**Felis catus 60S acidic ribosomal protein P0 (RPLP0)**

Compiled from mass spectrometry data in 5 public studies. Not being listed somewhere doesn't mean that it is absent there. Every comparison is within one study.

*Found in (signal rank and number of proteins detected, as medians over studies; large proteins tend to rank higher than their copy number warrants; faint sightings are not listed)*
* connective tissue	#370 of 1800 (1 study)
* renal medulla	#470 of 2400 (1 study)
* renal cortex	#560 of 2600 (1 study)
* heart	#310 of 530 (1 study)
* oocytes	#800 of 3200 (1 study)
* skeletal muscle	#700 of 2100 (1 study)
* blood serum	#650 of 1600 (1 study)